# Homo sapiens GPSM1 – G-protein-signaling modulator 1 (entries 1 to 180 of 361)

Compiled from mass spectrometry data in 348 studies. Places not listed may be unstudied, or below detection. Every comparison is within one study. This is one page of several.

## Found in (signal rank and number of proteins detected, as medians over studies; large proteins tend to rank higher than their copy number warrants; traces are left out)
* iPSC-derived dopaminergic neurons; rank 1000 of 8800 (1 study)
* iPSC-derived neural cells; rank 990 of 8300 (1 study)
* frontal lobe; rank 730 of 3000 (1 study)
* medulloblastoma tumor; rank 1300 of 8300 (1 study)
* QBI-293 cells; rank 1200 of 7000 (1 study)
* KCNR cells; rank 1400 of 8700 (1 study)
* cancer cell lines; rank 1300 of 7300 (1 study)
* mesangial cells; rank 1400 of 6800 (1 study)
* RS4;11 cells; rank 1300 of 5800 (1 study)
* KG-1 cells; rank 1400 of 6000 (1 study)
* MAST109 cells; rank 1700 of 8700 (1 study)
* cultured adipocytes; rank 1400 of 6000 (1 study)
* iPSC-derived neurons; rank 1600 of 6800 (4 studies, 1300 to 2800)
* cortical organoids; rank 1400 of 4900 (4 studies, 1000 to 2600)
* TIG-3 cells; rank 1600 of 6700 (1 study)
* induced neurons; rank 1500 of 5900 (5 studies, 1300 to 3400)
* iPSC-derived neuronal cells; rank 1800 of 7600 (1 study)
* Mast97 cells; rank 1900 of 8700 (1 study)
* prefrontal cortex; rank 1900 of 8500 (1 study)
* KG-1a cells; rank 1600 of 6000 (1 study)
* retinal pigment epithelium; rank 1800 of 7100 (1 study)
* K029A cells; rank 1800 of 6300 (1 study)
* aortic smooth muscle cells; rank 1700 of 5300 (1 study)
* pluripotent stem cell-derived neurons; rank 1500 of 4100 (1 study)
* cerebral organoids; rank 1900 of 6100 (7 studies, 780 to 3000)
* hippocampal graft (Homo sapiens with Mus musculus); rank 2100 of 7600 (1 study)
* iPSC-derived podocytes; rank 1400 of 3400 (1 study)
* iPSC-derived myoblasts; rank 1800 of 5700 (1 study)
* CD34+ hematopoietic stem/progenitor cells; rank 2000 of 7000 (1 study)
* medulloblastoma; rank 2100 of 7700 (2 studies, 1200 to 3000)
* SaOS-2 cells; rank 1800 of 5400 (2 studies, 1100 to 2400)
* HFFF-TERT fibroblasts (Homo sapiens with human cytomegalovirus); rank 1900 of 5800 (1 study)
* midbrain organoids; rank 1600 of 4400 (2 studies, 980 to 2300)
* SK-N-BE(2) cells (Homo sapiens with Human alphaherpesvirus 3); rank 1900 of 5600 (1 study)
* cortical plate; rank 1300 of 2600 (1 study)
* CA1 region of hippocampus; rank 1800 of 5300 (1 study)
* iPSC-derived retinal pigment epithelium; rank 2200 of 7600 (1 study)
* SK-N-BE(2) cells; rank 2000 of 6600 (2 studies, 1700 to 2400)
* MEL202 R625G-DEG cells; rank 2300 of 7900 (1 study)
* ME-1 cells; rank 1900 of 5800 (1 study)
* white matter; rank 1900 of 5200 (2 studies, 1800 to 1900)
* cortical neurons; rank 1200 of 2200 (1 study)
* THP-1 cells (Homo sapiens with Semliki Forest virus); rank 1800 of 4900 (1 study)
* osteosarcoma cells; rank 2200 of 7100 (1 study)
* perirhinal cortex; rank 1800 of 4900 (1 study)
* MD55A3 cells; rank 2300 of 7700 (1 study)
* iPSC-derived astrocytes (Homo sapiens with JC polyomavirus); rank 2300 of 7600 (1 study)
* osteoblasts; rank 2300 of 7100 (1 study)
* lentoid bodies; rank 2500 of 8700 (1 study)
* SH-SY5Y cells; rank 2400 of 7500 (12 studies, middle half 2000 to 3500)
* dental pulp stem cells; rank 1800 of 4400 (1 study)
* MM6 cells; rank 2200 of 5900 (1 study)
* high-grade glioma; rank 1900 of 4600 (1 study)
* UT-7 cells; rank 2100 of 5900 (1 study)
* Merkel cell carcinoma xenograft tumor (Homo sapiens with Mus musculus); rank 2900 of 11000 (1 study)
* bone marrow mesenchymal stem cells; rank 2100 of 5500 (2 studies, 2000 to 2200)
* neuroblastoma cells; rank 1800 of 3800 (1 study)
* NALM-6 cells; rank 2700 of 8100 (1 study)
* iPSC-derived midbrain dopaminergic neurons; rank 2400 of 6800 (2 studies, 2200 to 2700)
* NB1 cells; rank 2700 of 8300 (2 studies, 1400 to 4100)
* HFFF2 cells; rank 2400 of 6700 (1 study)
* GSC456 glioblastoma stem cells; rank 2500 of 7000 (1 study)
* ventricular zone; rank 1500 of 2600 (1 study)
* choroid plexus organoids; rank 2400 of 6300 (1 study)
* neurons; rank 2300 of 5800 (1 study)
* iPSC-derived cortical neurons; rank 2200 of 5500 (2 studies, 1700 to 2800)
* double-positive cells; rank 2300 of 5800 (1 study)
* entorhinal cortex; rank 2100 of 4800 (1 study)
* cerebral cortex; rank 2300 of 5500 (2 studies, 2000 to 2600)
* D283 Med cells; rank 3000 of 9600 (1 study)
* HFFF-TERT fibroblasts; rank 2600 of 6900 (2 studies, 2500 to 2600)
* frontal cortex; rank 1800 of 3300 (1 study)
* mesenchymal stem cells; rank 2600 of 6900 (2 studies, 1600 to 3700)
* fibroblasts (Homo sapiens with human cytomegalovirus); rank 2600 of 6600 (1 study)
* cerebellum; rank 1900 of 3600 (2 studies, 1400 to 2400)
* HFFF-TERT fibroblasts (Homo sapiens with Vaccinia virus); rank 2700 of 6900 (2 studies, 2600 to 2900)
* iPSC-derived cardiac cells; rank 2700 of 6800 (1 study)
* myotubes; rank 2300 of 4800 (1 study)
* THP-1 macrophages; rank 2900 of 7100 (1 study)
* fibroblasts (Homo sapiens with Murine respirovirus); rank 2900 of 7300 (1 study)
* skin fibroblasts; rank 2400 of 4900 (4 studies, 1900 to 3200)
* articular chondrocytes; rank 2900 of 7200 (1 study)
* HFF-1 cells (Homo sapiens with Monkeypox virus); rank 1900 of 3000 (1 study)
* hESC-derived organoids; rank 2900 of 7200 (1 study)
* Ewing sarcoma xenograft tumors (Homo sapiens with Mus musculus); rank 2600 of 5600 (1 study)
* THP-1 macrophages (Homo sapiens with Vaccinia virus); rank 3000 of 7200 (1 study)
* neural progenitor cells; rank 3000 of 7300 (3 studies, 2300 to 4300)
* BT40 cells; rank 2400 of 4600 (1 study)
* fibroblasts; rank 2900 of 6800 (3 studies, 2600 to 3900)
* brain organoids (Homo sapiens with Oropouche virus); rank 2600 of 5200 (1 study)
* OVCAR-8 cells; rank 2800 of 6300 (2 studies, 2200 to 3400)
* HEK293A cells; rank 2400 of 4400 (1 study)
* gingival fibroblasts (Homo sapiens with Human alphaherpesvirus 1); rank 2600 of 5200 (1 study)
* 22Rv1 cells; rank 3100 of 7300 (1 study)
* temporal cortex; rank 2500 of 4800 (2 studies, 2200 to 2800)
* right atrium; rank 2600 of 5200 (2 studies, 2000 to 3200)
* brain; rank 2700 of 5700 (2 studies, 2600 to 2900)
* LX-2 cells; rank 3100 of 7300 (2 studies, 3000 to 3200)
* BT-549 cells; rank 3100 of 7200 (2 studies, 2700 to 3600)
* neural stem cells; rank 3400 of 8400 (2 studies, 2800 to 4000)
* IMR-90 cells; rank 3200 of 7500 (1 study)
* Ewing sarcoma cells; rank 3200 of 7300 (1 study)
* iPSC-derived astrocytes; rank 3200 of 6900 (2 studies, 3000 to 3300)
* A673 cells; rank 2900 of 5900 (2 studies, 1500 to 4300)
* MIA PaCa-2 cells; rank 3100 of 6500 (4 studies, 2600 to 4200)
* HEK293 cells; rank 3200 of 7100 (24 studies, middle half 2400 to 3600)
* HFFF2 cells (Homo sapiens with Human betaherpesvirus 5); rank 3200 of 6800 (1 study)
* skin; rank 2100 of 3000 (1 study)
* A-498 cells; rank 3300 of 7400 (1 study)
* ABC-1 cells; rank 2200 of 3300 (1 study)
* A375 cells; rank 3100 of 6200 (10 studies, middle half 2700 to 3700)
* differentiated neural progenitor cells; rank 3000 of 5900 (1 study)
* dermal fibroblasts; rank 3100 of 6200 (4 studies, 2600 to 3900)
* foreskin fibroblasts; rank 3300 of 7200 (1 study)
* hippocampus; rank 2500 of 4200 (3 studies, 2100 to 2600)
* meibomian gland carcinoma cells; rank 2400 of 3800 (1 study)
* iPSC-derived endothelial cells; rank 3300 of 6700 (1 study)
* kidney tubular epithelial cells; rank 3900 of 9200 (1 study)
* Ishikawa cells; rank 3300 of 6800 (1 study)
* diffuse intrinsic pontine glioma cells; rank 2600 of 4100 (1 study)
* hCMEC/D3 cells; rank 3000 of 5500 (2 studies, 1100 to 4900)
* EA.hy926 cells; rank 3600 of 7900 (2 studies, 1300 to 5900)
* HFF-1 cells; rank 3000 of 5400 (3 studies, 1800 to 4800)
* 1321N1 cells; rank 4200 of 11000 (1 study)
* BE(2)-C cells; rank 3600 of 7400 (1 study)
* giant cell tumor of bone cells; rank 3500 of 7000 (1 study)
* SK-N-SH cells (Homo sapiens with Severe acute respiratory syndrome coronavirus 2); rank 2800 of 4600 (1 study)
* CHME3 cells; rank 2600 of 3800 (1 study)
* HFFF-TERT fibroblasts (Homo sapiens with Human betaherpesvirus 5); rank 3500 of 7000 (2 studies, 3200 to 3800)
* HEK293 Flp-In cells; rank 3800 of 8400 (1 study)
* left ventricle; rank 3000 of 5000 (3 studies, 2700 to 4300)
* glioma stem cells; rank 3900 of 8500 (2 studies, 3000 to 4800)
* HUVEC; rank 3900 of 8500 (3 studies, 3700 to 5500)
* pancreatic islets; rank 3500 of 6900 (1 study)
* telencephalic organoids; rank 3300 of 5900 (1 study)
* T-REx-293 cells; rank 4000 of 8900 (1 study)
* Hs 578T cells; rank 3200 of 5500 (1 study)
* HFF-1 cells (Homo sapiens with Human betaherpesvirus 5); rank 3100 of 5100 (1 study)
* cholangiocytes; rank 3800 of 7500 (1 study)
* LUHMES cells; rank 3100 of 4700 (2 studies, 2200 to 3900)
* prostate cancer cells; rank 4100 of 8400 (2 studies, 3100 to 5100)
* HEK293T cells; rank 3800 of 7100 (19 studies, middle half 3400 to 4200)
* H460 cells; rank 3700 of 6500 (1 study)
* cancer-associated fibroblasts; rank 3700 of 6700 (2 studies, 3500 to 3900)
* brain endothelial cells; rank 4200 of 8500 (1 study)
* 1BR3-hTERT cells; rank 4000 of 7400 (1 study)
* MV4-11 cells; rank 4100 of 7700 (2 studies, 2000 to 6100)
* hTERT RPE-1 cells; rank 4100 of 7800 (2 studies, 3900 to 4300)
* SNU-423 cells; rank 3800 of 6600 (1 study)
* PSN1 cells; rank 4400 of 8900 (1 study)
* LNCaP AI cells; rank 3900 of 6700 (1 study)
* NCI-H660 cells; rank 4600 of 9500 (1 study)
* SUM159PT cells; rank 4000 of 7200 (1 study)
* SK-N-BE(2)-C cells; rank 3200 of 4700 (1 study)
* HEK293T cells (Homo sapiens with Severe acute respiratory syndrome coronavirus 2); rank 3400 of 5200 (1 study)
* Huh7 cells; rank 4800 of 10000 (2 studies, 4700 to 5000)
* organotypic epidermis; rank 3900 of 6700 (1 study)
* liver sinusoidal endothelial cells; rank 4000 of 6800 (1 study)
* Flp-In T-REx 293 cells; rank 4400 of 8300 (1 study)
* lung endothelial cells; rank 4500 of 8500 (1 study)
* mobilized peripheral blood CD34+ cells; rank 4400 of 8300 (1 study)
* embryoid bodies; rank 4100 of 7200 (1 study)
* peripheral blood leukemia cells; rank 3600 of 5500 (1 study)
* left atrium; rank 3600 of 5300 (1 study)
* kidney endothelial cells; rank 4600 of 8500 (1 study)
* U2OS cells; rank 4300 of 7600 (5 studies, 3500 to 6200)
* MCF7 and T47D cells; rank 4300 of 7400 (1 study)
* PANC-1 cells; rank 3800 of 5900 (1 study)
* DAOY cells; rank 4200 of 7000 (1 study)
* aortic endothelial cells; rank 4600 of 8600 (1 study)
* A2780 cells; rank 4300 of 7600 (2 studies, 3600 to 5100)
* SK-MEL-147 cells; rank 4500 of 8000 (1 study)
* iPSC-derived cardiomyocytes; rank 4000 of 6200 (3 studies, 3900 to 7200)
* COR-L24 cells; rank 4600 of 8500 (1 study)
* blood outgrowth endothelial cells; rank 4600 of 8300 (1 study)
* MCF-7 cells; rank 4400 of 7600 (6 studies, 3100 to 5500)
* valve interstitial cells; rank 4400 of 7600 (1 study)
* liver endothelial cells; rank 4600 of 8400 (1 study)
* HMC3 cells; rank 4500 of 8100 (2 studies, 4500 to 4600)
* bone marrow mesenchymal stromal cells; rank 3900 of 5800 (1 study)